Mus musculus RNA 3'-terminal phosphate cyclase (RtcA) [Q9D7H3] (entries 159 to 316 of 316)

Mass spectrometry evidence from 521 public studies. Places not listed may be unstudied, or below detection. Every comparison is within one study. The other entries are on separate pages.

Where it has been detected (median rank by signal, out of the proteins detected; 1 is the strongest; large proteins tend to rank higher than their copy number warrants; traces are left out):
* kidney [rank 2500 of 6000 (15 studies, middle half 2200 to 2800)]
* cortico-hippocampal neurons [rank 2000 of 3800 (1 study)]
* jejunum [rank 2400 of 5400 (3 studies, 2400 to 3000)]
* Ba/F3 cells [rank 2400 of 5300 (2 studies, 1900 to 2900)]
* right ventricle [rank 2300 of 4900 (3 studies, 2100 to 2600)]
* heart left ventricle [rank 2300 of 5000 (3 studies, 1600 to 3500)]
* lineage-negative bone marrow cells [rank 2100 of 4000 (1 study)]
* left ventricle [rank 2300 of 4900 (4 studies, 2200 to 2700)]
* lens fiber cells [rank 1600 of 2300 (1 study)]
* bone marrow neutrophils [rank 2100 of 4100 (2 studies, 1800 to 2500)]
* mast cells [rank 2700 of 6600 (1 study)]
* brain [rank 2500 of 5800 (30 studies, middle half 1900 to 3100)]
* Th17 cells [rank 2200 of 4600 (2 studies, 1600 to 2800)]
* oocytes and preimplantation embryos [rank 1700 of 2600 (1 study)]
* cortex [rank 2700 of 6700 (1 study)]
* preMegE bone marrow progenitors [rank 2200 of 4200 (1 study)]
* ovary [rank 2800 of 6900 (2 studies, 2600 to 3000)]
* lens [rank 1900 of 3100 (2 studies, 1700 to 2000)]
* embryo head [rank 2900 of 7400 (1 study)]
* bone marrow monocytes [rank 2200 of 4100 (1 study)]
* CLU177 cells [rank 2200 of 4100 (1 study)]
* heart [rank 2300 of 4600 (19 studies, middle half 1900 to 2800)]
* intestine [rank 3000 of 7600 (3 studies, 2400 to 5000)]
* peritoneal macrophages [rank 2900 of 6800 (1 study)]
* intestinal epithelial cells [rank 3000 of 7300 (1 study)]
* proximal colon [rank 2700 of 5900 (1 study)]
* immortalized bone marrow-derived macrophages [rank 2300 of 4400 (5 studies, 1900 to 3100)]
* tenocytes [rank 2700 of 6200 (1 study)]
* preosteoclasts [rank 2600 of 5600 (1 study)]
* colon epithelial cells [rank 2900 of 6800 (3 studies, 2100 to 3000)]
* brainstem [rank 2500 of 5000 (2 studies, 1800 to 3200)]
* preCFU-E bone marrow progenitors [rank 2400 of 4400 (1 study)]
* rectus femoris muscle [rank 1800 of 2700 (1 study)]
* NCU10K cells [rank 2200 of 3600 (1 study)]
* colon [rank 2400 of 4400 (8 studies, middle half 2000 to 2600)]
* aorta [rank 2300 of 4000 (2 studies, 2100 to 2500)]
* kidney tubules [rank 2800 of 6100 (2 studies, 2600 to 3000)]
* T-cell blasts [rank 2300 of 4100 (1 study)]
* Hoxb8-derived neutrophils [rank 2300 of 3900 (1 study)]
* lung [rank 2900 of 6300 (13 studies, middle half 2700 to 3600)]
* distal colon [rank 2800 of 6000 (1 study)]
* bone marrow-derived dendritic cells [rank 2100 of 3200 (1 study)]
* brown adipose tissue [rank 2700 of 5300 (6 studies, 2000 to 3500)]
* astrocytes [rank 3100 of 6800 (2 studies, 2200 to 3900)]
* small intestine [rank 2900 of 6000 (2 studies, 2800 to 2900)]
* blood basophils [rank 2300 of 3700 (1 study)]
* reprogrammed hepatocytes [rank 2300 of 3800 (1 study)]
* C2C12 myotubes [rank 2300 of 3800 (3 studies, 1800 to 3400)]
* tendon [rank 2300 of 3600 (1 study)]
* bone marrow-derived macrophages [rank 3000 of 6300 (6 studies, 2200 to 4200)]
* hippocampus [rank 2700 of 5000 (23 studies, middle half 2400 to 3100)]
* pancreatic cancer organoids [rank 2700 of 5100 (1 study)]
* ileum [rank 3000 of 6100 (1 study)]
* diaphragm [rank 3000 of 6100 (1 study)]
* dentate gyrus granule cell layer [rank 2400 of 3700 (1 study)]
* epididymal white adipose tissue [rank 3000 of 6100 (2 studies, 2700 to 3400)]
* gonadal adipose tissue [rank 3100 of 6400 (1 study)]
* granulosa cells [rank 2200 of 3200 (1 study)]
* cortical GFP-negative cells [rank 2500 of 3900 (2 studies, 2200 to 2700)]
* stomach [rank 3500 of 7700 (3 studies, 3000 to 3600)]
* alveolar type 2 cells [rank 2400 of 3700 (1 study)]
* pancreas [rank 3500 of 7400 (2 studies)]
* Neuro-2a cells [rank 3400 of 7200 (2 studies, 2800 to 4100)]
* sperm [rank 2800 of 4700 (2 studies, 2500 to 3100)]
* J774A.1 cells [rank 3100 of 5900 (1 study)]
* splenic red pulp macrophages [rank 3300 of 6400 (1 study)]
* subcutaneous white adipose tissue [rank 3200 of 6100 (3 studies, 2200 to 3400)]
* AML cells [rank 3100 of 5600 (1 study)]
* nucleus accumbens [rank 3000 of 5400 (1 study)]
* prefrontal cortex [rank 3300 of 6200 (3 studies, 3000 to 3600)]
* Hoxb8 progenitor cells [rank 2900 of 4800 (1 study)]
* dentate gyrus [rank 2900 of 4700 (1 study)]
* liver [rank 3400 of 6400 (28 studies, middle half 3000 to 4100)]
* hippocampal CA pyramidal cell layer [rank 2600 of 3800 (1 study)]
* liver sinusoidal endothelial cells [rank 3400 of 6500 (1 study)]
* MEF cells [rank 3100 of 5100 (1 study)]
* Pfa1 cells [rank 2800 of 4100 (1 study)]
* cecum [rank 2800 of 4200 (1 study)]
* peritoneal exudate cells [rank 3000 of 4700 (1 study)]
* blastocyst [rank 2900 of 4400 (3 studies, 1900 to 3100)]
* paw skin [rank 3700 of 6900 (2 studies, 3100 to 4400)]
* MH22a cells [rank 3600 of 6300 (1 study)]
* gonadal white adipocytes [rank 4000 of 7600 (1 study)]
* peritoneal mast cells [rank 3200 of 4700 (1 study)]
* pancreatic islets [rank 4200 of 7200 (4 studies, 3200 to 5400)]
* colon epithelium (Mus musculus with Citrobacter rodentium) [rank 4100 of 6300 (1 study)]
* forearm bone [rank 4400 of 6400 (1 study)]

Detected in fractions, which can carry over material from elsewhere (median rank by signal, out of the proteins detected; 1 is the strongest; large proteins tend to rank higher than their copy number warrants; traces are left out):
* retina outer nuclear layer, outer nuclear layer [rank 640 of 3200 (1 study)]
* C2C12 cells, cytoplasm [rank 1400 of 6900 (1 study)]
* stem cells, chromatin [rank 1100 of 4300 (1 study)]
* mesothelial cells, cytosol [rank 1200 of 4200 (1 study)]
* small intestinal epithelial cells, cytosol [rank 1400 of 4900 (1 study)]
* heart left ventricle, soluble fraction [rank 1500 of 5500 (1 study)]
* brain microvessels, microvascular fragments [rank 2000 of 9100 (1 study)]
* cortical neuron soma, soma [rank 1700 of 5800 (1 study)]
* bone marrow, cytoplasm [rank 1900 of 7300 (1 study)]
* hippocampus, cytosol [rank 2100 of 7800 (1 study)]
* embryonic stem cells, chromatin [rank 2200 of 7900 (1 study)]
* cerebral cortex, cytosol [rank 2200 of 8200 (1 study)]

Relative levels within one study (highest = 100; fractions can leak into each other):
* spleen 100, thymus 60
* microglia 100, BV-2 cells 60, cultured microglia 47
* skeletal muscle 100, heart 96, small intestine 68, spleen 66, down to liver 23
* dorsal root ganglion 100, sciatic nerve 84, dorsal spinal cord 42, paw skin 16
* fractions of neural stem cells: cytosol 100, whole 50, nucleus 13
* fractions of 4T1 cells: large extracellular vesicles 100, blebbisomes 65, small extracellular vesicles 60, 2800 g pellet 29, down to motile vesicles 17

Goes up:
* day 3 vs day 0 of reprogramming, wild-type [mouse embryonic fibroblasts and early iPSC colonies during reprogramming with Yamanaka factors]: 1.5x (n=3)
* day 3 vs day 0 of reprogramming, CYLD-deficient [mouse embryonic fibroblasts and early iPSC colonies during reprogramming with Yamanaka factors]: 2.4x (n=3)
* 2i + LIF medium vs serum + LIF medium [chromatin purified by SPACE from 46C mouse embryonic stem cells]: 1.9x (n=2)
* liver-specific Lonp1 knockout vs wild type [liver of mice]: 1.6x (n=3)
* hepatocyte-specific Atg7 knockout vs control [cytoplasmic fraction of livers from 3-month-old C57BL/6 mice]: 3x
* hepatocyte Atg7 knockout with p62 S351A vs control [cytoplasmic fraction of livers from 3-month-old C57BL/6 mice]: 3x
* 32 °C vs 37 °C, both in 350 mOsm/l medium [quiescent primary lung fibroblasts from mice, grown to confluence in culture]: 1.4x (n=2)
* IgE, IL-4 and IL-33 vs untreated [cultured primary mouse mast cells]: 1.5x (n=4)
* valinomycin vs vehicle [mouse NIH-3T3 fibroblasts]: quantified only in Valinomycin (n=3)

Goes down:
* LPS + IL-4 stimulation vs naive [primary B cells from mouse lymph nodes, activated in culture]: 2.3x (n=3)
* activated vs naive [primary B cells from mouse lymph nodes]: 2.1x (n=3)
* LPS and IL-4 (24 h) vs naive [CD19+ B cells sorted from lymph nodes of adult C57BL/6 mice]: 2x (n=3)
* anti-CD40 (40 h) vs naive [B cells purified from lymph nodes of adult C57BL/6 mice]: 1.9x (n=3)
* anti-CD40 + IL-4 (40 h) vs naive [B cells purified from lymph nodes of adult C57BL/6 mice]: 5.1x (n=3)
* anti-IgM (40 h) vs naive [B cells purified from lymph nodes of adult C57BL/6 mice]: 2.9x (n=3)
* anti-IgM + anti-CD40 (40 h) vs naive [B cells purified from lymph nodes of adult C57BL/6 mice]: 2.8x (n=3); this study has 2 more such comparisons
* blastocyst vs full-grown oocyte [blastocysts from C57BL/6J female x PWK/PhJ male mice, cultured in vitro from 8-cell embryos vs full-grown oocytes of C57BL/6J female mice]: 2.1x (n=2)
* 4 weeks vs 1 week of age [brain of C57BL/6J mice]: 1.7x (n=9)
* CD3/CD28 stimulation for 48 h vs not stimulated, Foxk1 knockout [CD8+ T cells from wild-type mice]: 1.7x (n=4)
* wild-type C. rodentium-attached cells (6 dpi) vs uninfected [EpCAM+ colonic epithelial cells sorted from distal colon of C57BL/6 mice]: 2x (n=3)
* CRM12 C. rodentium-attached cells (6 dpi) vs uninfected [EpCAM+ colonic epithelial cells sorted from distal colon of C57BL/6 mice]: 1.9x (n=3)
* COX10 knockout vs wild type [gastrocnemius muscle of adult male mice]: 1.7x (n=3)
* wild-type Citrobacter rodentium infection vs uninfected [intestinal epithelial cells isolated from the colon of mice]: 1.4x (n=2)
* SEKI melanoma xenograft cachexia vs tumour-free controls, females [liver of BALB/c nude mice]: 1.4x (n=2)
* SEKI melanoma xenograft cachexia vs tumour-free controls, males [liver of BALB/c nude mice]: 1.9x (n=2)
* p62 T352A knock-in vs p62 wild type, both with hepatocyte Atg7 knockout [cytoplasmic fraction of livers from 3-month-old C57BL/6 mice]: 1.9x
* tirapazamine-resistant subline (kept in 5 µM tirapazamine) vs parental line [mouse MH22a hepatoma cells]: 1.4x (n=3)
* 4F mini-oocytes (day 21) vs in vivo fully grown oocytes [oocyte-like cells (mini-oocytes) induced in culture from mouse embryonic stem cells vs fully grown oocytes collected from ovaries of mice]: 1.6x (n=3)
* 8F mini-oocytes (day 21) vs in vivo fully grown oocytes [oocyte-like cells (mini-oocytes) induced in culture from mouse embryonic stem cells vs fully grown oocytes collected from ovaries of mice]: 1.6x (n=3)
* human aromatase overexpression (AROM+) vs wild type [testis of 11-month-old male mice]: 1.9x (n=3)
* exercise training vs sedentary [triceps muscle of mice]: 1.7x (n=5)

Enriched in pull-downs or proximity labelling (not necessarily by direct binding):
* ATG7(2) pull-down vs empty vector pull-down [anti-FLAG pull-downs from Atg7 knockout mouse embryonic fibroblasts]: 10x (n=3)
* PROX1 pull-down vs IgG control, with benzonase [benzonase-treated chromatin immunoprecipitates from formaldehyde-crosslinked liver of C57BL/6N mice]: quantified only in PROX1 (n=4)
* Biotin-pd7SK pull-down vs scrambled Biotin-scr control [streptavidin pull-downs with biotinylated RNA oligonucleotides from lysate of mouse NSC-34 cells]: 3.6x (n=3)
* B2 SINE 5' fragment RNA pull-down vs biotin-only pull-down [sciatic nerve axoplasm of mice, pulled down with biotinylated RNA]: 7x (n=3)
* B2 SINE 3' fragment RNA pull-down vs biotin-only pull-down [sciatic nerve axoplasm of mice, pulled down with biotinylated RNA]: 5.8x (n=3)

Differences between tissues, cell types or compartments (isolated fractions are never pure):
* MoVes vs large EVs [extracellular vesicles from mouse 4T1 breast cancer cells]: 6.7x lower (n=3)
* brain capillary fraction vs whole brain lysate [Mus musculus]: 2.3x lower (n=4)
* isolated brain endothelial cells vs full brain tissue [Mus musculus]: 1.8x higher (n=4)
* dorsal spinal cord vs dorsal root ganglia [Mus musculus]: 2.3x lower (n=6)
* kidney vs liver, ZT4 [Mus musculus nuclear extract]: 2.3x higher (n=3)
* kidney vs liver, ZT7 [Mus musculus nuclear extract]: 1.9x higher (n=3)
* kidney vs liver, ZT10 [Mus musculus nuclear extract]: 3.6x higher (n=3)
* liver vs brain [Mus musculus]: 1.5x lower (n=2)
* lung vs liver, ZT7 [Mus musculus nuclear extract]: 1.6x higher (n=3)
* lung vs liver, ZT10 [Mus musculus nuclear extract]: 2.2x higher (n=3)
* nucleus vs whole cell input [mouse neural stem cells]: 3.6x lower (n=4)
* nucleus vs cytosol [mouse neural stem cells]: 7.4x lower (n=4)
* outer nuclear layer vs photoreceptor segments, in control mice [Mus musculus]: 1.9x higher (n=6)
* exosomes vs parental cell lysate [Mus musculus T-cell blasts]: 6.8x lower (n=3)
* tendon vs central muscle [soleus muscle of mice, dissected into parts]: 2.1x lower (n=4)
* tendon vs muscle-tendon junction [soleus muscle of mice, dissected into parts]: 2.3x lower (n=4)
* thymus vs spleen [Mus musculus]: 1.9x lower (n=3)